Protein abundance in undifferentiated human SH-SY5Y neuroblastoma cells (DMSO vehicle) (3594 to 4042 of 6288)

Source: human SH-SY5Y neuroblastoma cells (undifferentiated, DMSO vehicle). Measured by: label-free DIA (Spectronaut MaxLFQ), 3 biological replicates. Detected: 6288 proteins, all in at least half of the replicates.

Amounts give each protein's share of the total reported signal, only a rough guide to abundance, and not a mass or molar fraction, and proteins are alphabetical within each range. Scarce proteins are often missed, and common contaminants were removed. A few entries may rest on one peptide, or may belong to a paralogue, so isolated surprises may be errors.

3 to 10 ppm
- AAR2 – Protein AAR2 homolog
- ABCB8 – Mitochondrial potassium channel ATP-binding subunit
- ABCD2 – ATP-binding cassette sub-family D member 2
- ABT1 – Activator of basal transcription 1
- ACAP2 – Arf-GAP with coiled-coil, ANK repeat and PH domain-containing protein 2
- ACBD5 – Acyl-CoA-binding domain-containing protein 5
- ACP2 – Lysosomal acid phosphatase
- AFG2B – ATPase family gene 2 protein homolog B
- AKAP17A – A-kinase anchor protein 17A
- ALDH1A3 – Retinaldehyde dehydrogenase 3
- ALKBH5 – RNA demethylase ALKBH5
- ANAPC5 – Anaphase-promoting complex subunit 5
- ARID4B – AT-rich interactive domain-containing protein 4B
- ARK2N – Protein ARK2N
- ARMC8 – Armadillo repeat-containing protein 8
- ARPIN – Arpin
- ARVCF – Splicing regulator ARVCF
- ASB6 – Ankyrin repeat and SOCS box protein 6
- ASH2L – Set1/Ash2 histone methyltransferase complex subunit ASH2
- ATAT1 – Alpha-tubulin N-acetyltransferase 1
- ATE1 – Arginyl-tRNA--protein transferase 1
- ATG12 – Ubiquitin-like protein ATG12
- ATG16L1 – Autophagy-related protein 16-1
- ATG5 – Autophagy protein 5
- ATP11C – Phospholipid-transporting ATPase IG
- ATP5PF – ATP synthase peripheral stalk subunit F6, mitochondrial
- AVL9 – Late secretory pathway protein AVL9 homolog
- BACC1 – BPTF-associated chromatin complex component 1
- BAG4 – BAG family molecular chaperone regulator 4
- BAG5 – BAG family molecular chaperone regulator 5
- BASP1 – Brain acid soluble protein 1
- BAZ2A – Bromodomain adjacent to zinc finger domain protein 2A
- BBS4 – BBSome complex member BBS4
- BCL9 – B-cell CLL/lymphoma 9 protein
- BCOR – BCL-6 corepressor
- BDH1 – D-beta-hydroxybutyrate dehydrogenase, mitochondrial
- BOLA1 – BolA-like protein 1
- BRCC3 – Lys-63-specific deubiquitinase BRCC36
- BRIP1 – Fanconi anemia group J protein
- C12orf57 – Protein C10
- C19orf25 – UPF0449 protein C19orf25
- C1orf122 – Uncharacterized protein C1orf122
- CASP6 – Caspase-6
- CC2D1A – Coiled-coil and C2 domain-containing protein 1A
- CCDC25 – Coiled-coil domain-containing protein 25
- CCDC43 – Coiled-coil domain-containing protein 43
- CCDC91 – Coiled-coil domain-containing protein 91
- CD58 – Lymphocyte function-associated antigen 3
- CD63 – CD63 antigen
- CDCA8 – Borealin
- CDK5RAP2 – CDK5 regulatory subunit-associated protein 2
- CDK7 – Cyclin-dependent kinase 7
- CDYL – Chromodomain Y-like protein
- CENPC – Centromere protein C
- CHIA – Acidic mammalian chitinase
- CHID1 – Chitinase domain-containing protein 1
- CHML – Rab proteins geranylgeranyltransferase component A 2
- CHMP2B – Charged multivesicular body protein 2b
- CHP1 – Calcineurin B homologous protein 1
- CHTF18 – Chromosome transmission fidelity protein 18 homolog
- CHUK – Inhibitor of nuclear factor kappa-B kinase subunit alpha
- CHURC1-FNTB – CHURC1-FNTB readthrough, Protein farnesyltransferase subunit beta
- CIAO2B – Cytosolic iron-sulfur assembly component 2B
- CKAP2 – Cytoskeleton-associated protein 2
- CKS2 – Cyclin-dependent kinases regulatory subunit 2
- CLIP1 – CAP-Gly domain-containing linker protein 1
- CLPP – ATP-dependent Clp protease proteolytic subunit, mitochondrial
- CNNM3 – Metal transporter CNNM3
- CNOT4 – CCR4-NOT transcription complex subunit 4
- CNPY4 – Protein canopy homolog 4
- COG7 – Conserved oligomeric Golgi complex subunit 7
- COG8 – Conserved oligomeric Golgi complex subunit 8
- COMMD10 – COMM domain-containing protein 10
- COX19 – Cytochrome c oxidase assembly protein COX19
- COX7A2L – Cytochrome c oxidase subunit 7A2-like, mitochondrial
- CP – Ceruloplasmin
- CTDP1 – RNA polymerase II subunit A C-terminal domain phosphatase
- CUSTOS – Protein CUSTOS
- CXXC1 – CXXC-type zinc finger protein 1
- CYP4F2 – Cytochrome P450 4F2
- CYTH3 – Cytohesin-3
- DAPK3 – Death-associated protein kinase 3
- DCAF7 – DDB1- and CUL4-associated factor 7
- DCPS – m7GpppX diphosphatase
- DDA1 – DET1- and DDB1-associated protein 1
- DDX59 – Probable ATP-dependent RNA helicase DDX59
- DHTKD1 – 2-oxoadipate dehydrogenase complex component E1
- DHX33 – ATP-dependent RNA helicase DHX33
- DIP2B – Disco-interacting protein 2 homolog B
- DLGAP4 – Disks large-associated protein 4
- DNAJB2 – DnaJ homolog subfamily B member 2
- DNAJB4 – DnaJ homolog subfamily B member 4
- DNAJC17 – DnaJ homolog subfamily C member 17
- DOCK11 – Dedicator of cytokinesis protein 11
- DPCD – Protein DPCD
- DPH1 – 2-(3-amino-3-carboxypropyl)histidine synthase subunit 1
- DPH2 – 2-(3-amino-3-carboxypropyl)histidine synthase subunit 2
- DPH5 – Diphthine methyl ester synthase
- DPH6 – Diphthine--ammonia ligase
- DSN1 – Kinetochore-associated protein DSN1 homolog
- DTL – Denticleless protein homolog
- DYNC2H1 – Cytoplasmic dynein 2 heavy chain 1
- EDEM3 – Isoform of Q9BZQ6, alpha-1,2-Mannosidase
- EFNB3 – Ephrin-B3
- EHMT1 – Histone-lysine N-methyltransferase EHMT1
- EIF1AD – Probable RNA-binding protein EIF1AD
- EIF2B2 – Translation initiation factor eIF2B subunit beta
- EIF2D – Eukaryotic translation initiation factor 2D
- ELAVL3 – ELAV-like protein 3
- EMC7 – Endoplasmic reticulum membrane protein complex subunit 7
- EML5 – Echinoderm microtubule-associated protein-like 5
- EPDR1 – Mammalian ependymin-related protein 1
- EPHA2 – Ephrin type-A receptor 2
- EPHB2 – Ephrin type-B receptor 2
- EPHX2 – Bifunctional epoxide hydrolase 2
- ERAL1 – GTPase Era, mitochondrial
- ERCC2 – General transcription and DNA repair factor IIH helicase subunit XPD
- ERGIC3 – Endoplasmic reticulum-Golgi intermediate compartment protein 3
- ERLEC1 – Endoplasmic reticulum lectin 1
- F10 – Coagulation factor X
- F13A1 – Coagulation factor XIII A chain
- FAM114A1 – Protein NOXP20
- FAM120C – Isoform of Q9NX05, Constitutive coactivator of PPAR-gamma-like protein 2
- FAM169A – Soluble lamin-associated protein of 75 kDa
- FAM78B – Protein FAM78B
- FASTKD2 – FAST kinase domain-containing protein 2, mitochondrial
- FHL2 – Four and a half LIM domains protein 2
- FMOD – Fibromodulin
- FNBP1 – Formin-binding protein 1
- FNDC3A – Fibronectin type-III domain-containing protein 3A
- GCC1 – GRIP and coiled-coil domain-containing protein 1
- GCLM – Glutamate--cysteine ligase regulatory subunit
- GET4 – Golgi to ER traffic protein 4 homolog
- GGA1 – ADP-ribosylation factor-binding protein GGA1
- GID8 – Glucose-induced degradation protein 8 homolog
- GLCCI1 – Glucocorticoid-induced transcript 1 protein
- GLDC – Glycine dehydrogenase (decarboxylating), mitochondrial
- GMPR2 – GMP reductase 2
- GNPNAT1 – Glucosamine 6-phosphate N-acetyltransferase
- GOLGA4 – Golgin subfamily A member 4
- GOLGA5 – Golgin subfamily A member 5
- GOLM1 – Golgi membrane protein 1
- GOSR2 – Isoform of O14653, Golgi SNAP receptor complex member 2
- GPT2 – Alanine aminotransferase 2
- GSTT2/GSTT2B – Glutathione S-transferase theta-2
- GTF2H2C – General transcription factor IIH subunit 2-like protein
- GUSB – Beta-glucuronidase
- GYG1 – Glycogenin-1
- HAUS4 – HAUS augmin-like complex subunit 4
- HDAC7 – Histone deacetylase 7
- HEATR3 – HEAT repeat-containing protein 3
- HELZ – Probable helicase with zinc finger domain
- HGFAC – Hepatocyte growth factor activator serine protease
- HIRIP3 – HIRA-interacting protein 3
- HMBOX1 – Homeobox-containing protein 1
- HMOX2 – Heme oxygenase 2
- HOMER3 – Homer protein homolog 3
- HRAS – GTPase HRas
- ID1 – DNA-binding protein inhibitor ID-1
- IER3IP1 – Immediate early response 3-interacting protein 1
- IFIT5 – Interferon-induced protein with tetratricopeptide repeats 5
- IFT81 – Intraflagellar transport protein 81 homolog
- INTS5 – Integrator complex subunit 5
- INTS7 – Integrator complex subunit 7
- ITPRID2 – Protein ITPRID2
- IVD – Isovaleryl-CoA dehydrogenase, mitochondrial
- IVNS1ABP – Influenza virus NS1A-binding protein
- JMJD6 – Bifunctional arginine demethylase and lysyl-hydroxylase JMJD6
- JUND – Transcription factor JunD
- KAT8 – Histone acetyltransferase KAT8
- KDM3A – Lysine-specific demethylase 3A
- KDSR – 3-ketodihydrosphingosine reductase
- KHDC4 – KH homology domain-containing protein 4
- KIF13A – Kinesin-like protein KIF13A
- KIF13B – Kinesin-like protein KIF13B
- KIF15 – Kinesin-like protein KIF15
- KIF1B – Kinesin-like protein KIF1B
- KIF23 – Kinesin-like protein KIF23
- KIF3A – Kinesin-like protein KIF3A
- KNL1 – Outer kinetochore KNL1 complex subunit KNL1
- KNOP1 – Lysine-rich nucleolar protein 1
- KRAS – GTPase KRas
- LAMA3 – Laminin subunit alpha-3
- LEMD3 – Inner nuclear membrane protein Man1
- LENG1 – Leukocyte receptor cluster member 1
- LHPP – Phospholysine phosphohistidine inorganic pyrophosphate phosphatase
- LIMS1 – LIM and senescent cell antigen-like-containing domain protein 1
- LIX1L – LIX1-like protein
- LMCD1 – LIM and cysteine-rich domains protein 1
- LSM5 – U6 snRNA-associated Sm-like protein LSm5
- LYPLAL1 – Lysophospholipase-like protein 1
- LYSMD2 – LysM and putative peptidoglycan-binding domain-containing protein 2
- M6PR – Cation-dependent mannose-6-phosphate receptor
- MAEA – E3 ubiquitin-protein transferase MAEA
- MAGOH – Protein mago nashi homolog
- MAIP1 – m-AAA protease-interacting protein 1, mitochondrial
- MAN1A1 – Mannosyl-oligosaccharide 1,2-alpha-mannosidase IA
- MAN2B1 – Lysosomal alpha-mannosidase
- MAP3K7 – Mitogen-activated protein kinase kinase kinase 7
- MAP4K5 – Mitogen-activated protein kinase kinase kinase kinase 5
- MAPK9 – Mitogen-activated protein kinase 9
- MASTL – Serine/threonine-protein kinase greatwall
- MBD1 – Methyl-CpG-binding domain protein 1
- MBOAT7 – Membrane-bound acylglycerophosphatidylinositol O-acyltransferase MBOAT7
- MED22 – Mediator of RNA polymerase II transcription subunit 22
- MED23 – Mediator of RNA polymerase II transcription subunit 23
- MED27 – Mediator of RNA polymerase II transcription subunit 27
- MED29 – Mediator of RNA polymerase II transcription subunit 29
- MED4 – Mediator of RNA polymerase II transcription subunit 4
- MED6 – Mediator of RNA polymerase II transcription subunit 6
- MED8 – Mediator of RNA polymerase II transcription subunit 8
- MEIS2 – Homeobox protein Meis2
- MEN1 – Menin
- METTL2B/METTL2A – tRNA N(3)-cytidine methyltransferase METTL2B
- MFF – Mitochondrial fission factor
- MICOS13 – MICOS complex subunit MIC13
- MIOS – GATOR2 complex protein MIOS
- MIPEP – Mitochondrial intermediate peptidase
- MMAB – Corrinoid adenosyltransferase MMAB
- MRM3 – rRNA methyltransferase 3, mitochondrial
- MRPL2 – Large ribosomal subunit protein uL2m
- MRPL40 – Large ribosomal subunit protein mL40
- MSANTD2 – Myb/SANT-like DNA-binding domain-containing protein 2
- MT-ND2 – NADH-ubiquinone oxidoreductase chain 2
- MT-ND4 – NADH-ubiquinone oxidoreductase chain 4
- MTA3 – Metastasis-associated protein MTA3
- MTMR1 – Phosphatidylinositol-3-phosphate phosphatase MTMR1
- MTMR2 – Phosphatidylinositol-3,5-bisphosphate 3-phosphatase MTMR2
- MTNAP1 – Mitochondrial nucleoid-associated protein 1
- MVD – Diphosphomevalonate decarboxylase
- MYO5A – Unconventional myosin-Va
- N4BP1 – NEDD4-binding protein 1
- NCK2 – Cytoplasmic protein NCK2
- NDC1 – Nucleoporin NDC1
- NDUFA11 – NADH dehydrogenase [ubiquinone] 1 alpha subcomplex subunit 11
- NDUFA9 – NADH dehydrogenase [ubiquinone] 1 alpha subcomplex subunit 9, mitochondrial
- NDUFB6 – NADH dehydrogenase [ubiquinone] 1 beta subcomplex subunit 6
- NDUFS4 – NADH dehydrogenase [ubiquinone] iron-sulfur protein 4, mitochondrial
- NEU1 – Sialidase-1
- NFIA – Nuclear factor 1 A-type
- NFYA – Nuclear transcription factor Y subunit alpha
- NID1 – Nidogen-1
- NOA1 – Nitric oxide-associated protein 1
- NOC4L – Nucleolar complex protein 4 homolog
- NOL3 – Nucleolar protein 3
- NOM1 – Nucleolar MIF4G domain-containing protein 1
- NR2C2AP – Nuclear receptor 2C2-associated protein
- NR2F1 – COUP transcription factor 1
- NSMCE2 – E3 SUMO-protein ligase NSE2
- NSRP1 – Nuclear speckle splicing regulatory protein 1
- NT5C – 5'(3')-deoxyribonucleotidase, cytosolic type
- NT5C3A – Cytosolic 5'-nucleotidase 3A
- NT5DC1 – 5'-nucleotidase domain-containing protein 1
- NTAN1 – Protein N-terminal asparagine amidohydrolase
- NUDT11 – Diphosphoinositol polyphosphate phosphohydrolase 3-beta
- NUDT9 – ADP-ribose pyrophosphatase, mitochondrial
- NUFIP2 – FMR1-interacting protein NUFIP2
- NUMBL – Numb-like protein
- NXT2 – NTF2-related export protein 2
- OARD1 – ADP-ribose glycohydrolase OARD1
- ORC3 – Origin recognition complex subunit 3
- OXA1L – Mitochondrial inner membrane protein OXA1L
- PACSIN3 – Protein kinase C and casein kinase substrate in neurons protein 3
- PCBD1 – Pterin-4-alpha-carbinolamine dehydratase
- PCDHGC3 – Protocadherin gamma-C3
- PCF11 – Pre-mRNA cleavage complex 2 protein Pcf11
- PCYOX1L – Prenylcysteine oxidase 1-like
- PDE4B – 3',5'-cyclic-AMP phosphodiesterase 4B
- PDGFRB – Platelet-derived growth factor receptor beta
- PDIA5 – Protein disulfide-isomerase A5
- PEX1 – Peroxisomal ATPase PEX1
- PFKFB2 – 6-phosphofructo-2-kinase/fructose-2,6-bisphosphatase 2
- PI4KA – Phosphatidylinositol 4-kinase alpha
- PIBF1 – Progesterone-induced-blocking factor 1
- PIK3CB – Phosphatidylinositol 4,5-bisphosphate 3-kinase catalytic subunit beta isoform
- PIK3R4 – Phosphoinositide 3-kinase regulatory subunit 4
- PITHD1 – PITH domain-containing protein 1
- PITPNC1 – Cytoplasmic phosphatidylinositol transfer protein 1
- PKD2 – Polycystin-2
- PLCB4 – 1-phosphatidylinositol 4,5-bisphosphate phosphodiesterase beta-4
- PLCXD3 – PI-PLC X domain-containing protein 3
- PM20D2 – Xaa-Arg dipeptidase
- POLB – DNA polymerase beta
- POLD2 – DNA polymerase delta subunit 2
- POLE3 – DNA polymerase epsilon subunit 3
- POLR1D – DNA-directed RNA polymerases I and III subunit RPAC2
- POLR2D – DNA-directed RNA polymerase II subunit RPB4
- POLR3C – DNA-directed RNA polymerase III subunit RPC3
- POLR3F – DNA-directed RNA polymerase III subunit RPC6
- PPFIA1 – Liprin-alpha-1
- PPFIBP2 – Liprin-beta-2
- PPOX – Protoporphyrinogen oxidase
- PPP1R9A – Neurabin-1
- PPP6R1 – Serine/threonine-protein phosphatase 6 regulatory subunit 1
- PRKD2 – Serine/threonine-protein kinase D2
- PRKRIP1 – PRKR-interacting protein 1
- PRPF18 – Pre-mRNA-splicing factor 18
- PRPSAP1 – Phosphoribosyl pyrophosphate synthase-associated protein 1
- PSMD10 – 26S proteasome non-ATPase regulatory subunit 10
- PSMG3 – Proteasome assembly chaperone 3
- PTPN13 – Tyrosine-protein phosphatase non-receptor type 13
- PYGL – Glycogen phosphorylase, liver form
- QSER1 – Glutamine and serine-rich protein 1
- QSOX1 – Sulfhydryl oxidase 1
- QTRT2 – Queuine tRNA-ribosyltransferase accessory subunit 2
- RAB27A – Ras-related protein Rab-27A
- RAB31 – Ras-related protein Rab-31
- RAB33A – Ras-related protein Rab-33A
- RAB39A – Ras-related protein Rab-39A
- RAB3D – Ras-related protein Rab-3D
- RAB8B – Ras-related protein Rab-8B
- RAI14 – Ankycorbin
- RBM19 – Probable RNA-binding protein 19
- RBMS2 – RNA-binding motif, single-stranded-interacting protein 2
- RCOR1 – REST corepressor 1
- RDH13 – Retinol dehydrogenase 13
- RDH14 – Retinol dehydrogenase 14
- RETREG3 – Reticulophagy regulator 3
- RFX1 – MHC class II regulatory factor RFX1
- RFX5 – DNA-binding protein RFX5
- RHEBL1 – GTPase RhebL1
- RIDA – 2-iminobutanoate/2-iminopropanoate deaminase
- RIOX2 – Ribosomal oxygenase 2
- RNF123 – E3 ubiquitin-protein ligase RNF123
- ROCK1 – Rho-associated protein kinase 1
- RPL37A – Large ribosomal subunit protein eL43
- RRAGD – Ras-related GTP-binding protein D
- RRAS – Ras-related protein R-Ras
- RTCA – RNA 3'-terminal phosphate cyclase
- SAMD11 – Sterile alpha motif domain-containing protein 11
- SARS2 – Serine--tRNA ligase, mitochondrial
- SATB1 – DNA-binding protein SATB1
- SCAMP4 – Secretory carrier-associated membrane protein 4
- SCLY – Isoform of Q96I15, Selenocysteine lyase
- SCOC – Short coiled-coil protein
- SEC24A – Protein transport protein Sec24A
- SETDB1 – Histone-lysine N-methyltransferase SETDB1
- SETX – Probable helicase senataxin
- SF3B5 – Splicing factor 3B subunit 5
- SFT2D3 – Vesicle transport protein SFT2C
- SGPL1 – Sphingosine-1-phosphate lyase 1
- SH3PXD2A – SH3 and PX domain-containing protein 2A
- SHTN1 – Shootin-1
- SIK3 – Serine/threonine-protein kinase SIK3
- SIRT1 – NAD-dependent protein deacetylase sirtuin-1
- SKP2 – S-phase kinase-associated protein 2
- SLC29A1 – Equilibrative nucleoside transporter 1
- SLC4A7 – Sodium bicarbonate cotransporter 3
- SMAP – Small acidic protein
- SMAP2 – Stromal membrane-associated protein 2
- SMG7 – Nonsense-mediated mRNA decay factor SMG7
- SNRPGP15/SNRPG – Putative small nuclear ribonucleoprotein G-like protein 15
- SORT1 – Sortilin
- SPAG5 – Sperm-associated antigen 5
- SPART – Spartin
- SPATS2 – Spermatogenesis-associated serine-rich protein 2
- SPDL1 – Protein Spindly
- SPRYD4 – SPRY domain-containing protein 4
- SRCAP – Helicase SRCAP
- SREK1 – Splicing regulatory glutamine/lysine-rich protein 1
- SRFBP1 – Serum response factor-binding protein 1
- SSU72 – RNA polymerase II subunit A C-terminal domain phosphatase SSU72
- STAM2 – Signal transducing adapter molecule 2
- STARD7 – StAR-related lipid transfer protein 7, mitochondrial
- STEEP1 – STING ER exit protein
- STIM1 – Stromal interaction molecule 1
- STK11IP – Serine/threonine-protein kinase 11-interacting protein
- STK39 – Isoform of Q9UEW8, STE20/SPS1-related proline-alanine-rich protein kinase
- STRIP1 – Striatin-interacting protein 1
- STX10 – Syntaxin-10
- STX2 – Syntaxin-2
- STX7 – Syntaxin-7
- SUPT4H1 – Transcription elongation factor SPT4
- SYNE3 – Nesprin-3
- SYVN1 – E3 ubiquitin-protein ligase synoviolin
- TAF5 – Transcription initiation factor TFIID subunit 5
- TAF6 – Transcription initiation factor TFIID subunit 6
- TAGLN – Transgelin
- TASOR2 – Protein TASOR 2
- TBC1D17 – TBC1 domain family member 17
- TBC1D23 – TBC1 domain family member 23
- TBPL1 – TATA box-binding protein-like 1
- TDP1 – Tyrosyl-DNA phosphodiesterase 1
- TFB1M – Dimethyladenosine transferase 1, mitochondrial
- THAP11 – THAP domain-containing protein 11
- THEM6 – Protein THEM6
- THG1L – Probable tRNA(His) guanylyltransferase
- TIMM10 – Mitochondrial import inner membrane translocase subunit Tim10
- TIMMDC1 – Complex I assembly factor TIMMDC1, mitochondrial
- TMA16 – Translation machinery-associated protein 16
- TMEM11 – Transmembrane protein 11, mitochondrial
- TMEM128 – Transmembrane protein 128
- TMEM205 – Transmembrane protein 205
- TMOD2 – Tropomodulin-2
- TOE1 – Target of EGR1 protein 1
- TOLLIP – Toll-interacting protein
- TRA2B – Transformer-2 protein homolog beta
- TRAF2 – TNF receptor-associated factor 2
- TRAPPC1 – Trafficking protein particle complex subunit 1
- TRAPPC11 – Trafficking protein particle complex subunit 11
- TRAPPC12 – Trafficking protein particle complex subunit 12
- TRAPPC13 – Trafficking protein particle complex subunit 13
- TRIM26 – Tripartite motif-containing protein 26
- TRIP10 – Cdc42-interacting protein 4
- TSEN34 – tRNA-splicing endonuclease subunit Sen34
- TSPAN3 – Tetraspanin-3
- TSPEAR – Thrombospondin-type laminin G domain and EAR repeat-containing protein
- TTC19 – Tetratricopeptide repeat protein 19, mitochondrial
- TTC27 – Tetratricopeptide repeat protein 27
- TUSC3 – Dolichyl-diphosphooligosaccharide--protein glycosyltransferase subunit TUSC3
- TUT1 – Speckle targeted PIP5K1A-regulated poly(A) polymerase
- TWIST1 – Twist-related protein 1
- UBAC1 – Ubiquitin-associated domain-containing protein 1
- UBE2G2 – Ubiquitin-conjugating enzyme E2 G2
- UBE2S – Ubiquitin-conjugating enzyme E2 S
- UBXN4 – UBX domain-containing protein 4
- UBXN8 – UBX domain-containing protein 8
- UCHL3 – Ubiquitin carboxyl-terminal hydrolase isozyme L3
- URB2 – Unhealthy ribosome biogenesis protein 2 homolog
- URGCP – Up-regulator of cell proliferation
- UROD – Uroporphyrinogen decarboxylase
- USP28 – Ubiquitin carboxyl-terminal hydrolase 28
- USP48 – Ubiquitin carboxyl-terminal hydrolase 48
- UTP11 – Probable U3 small nucleolar RNA-associated protein 11
- VMA12 – Vacuolar ATPase assembly protein VMA12
- VMA22 – Vacuolar ATPase assembly protein VMA22
- VPS33A – Vacuolar protein sorting-associated protein 33A
- VPS39 – Vam6/Vps39-like protein
- VPS41 – Vacuolar protein sorting-associated protein 41 homolog
- WBP4 – WW domain-binding protein 4
- WDFY1 – WD repeat and FYVE domain-containing protein 1
- WDR45 – WD repeat domain phosphoinositide-interacting protein 4
- WDR7 – WD repeat-containing protein 7
- WDR73 – Integrator complex assembly factor WDR73
- YJU2 – Splicing factor YJU2
- YTHDC1 – YTH domain-containing protein 1
- YTHDC2 – 3'-5' RNA helicase YTHDC2
- ZBTB11 – Zinc finger and BTB domain-containing protein 11
- ZCCHC3 – Zinc finger CCHC domain-containing protein 3
- ZFYVE1 – Zinc finger FYVE domain-containing protein 1
- ZFYVE16 – Zinc finger FYVE domain-containing protein 16
- ZNF148 – Zinc finger protein 148
- ZNF185 – Zinc finger protein 185
- ZNF280D – Zinc finger protein 280D
- ZNF3 – Zinc finger protein 3
- ZNF318 – Zinc finger protein 318
- ZNF618 – Zinc finger protein 618
- ZNF787 – Zinc finger protein 787
- ZNRD2 – Protein ZNRD2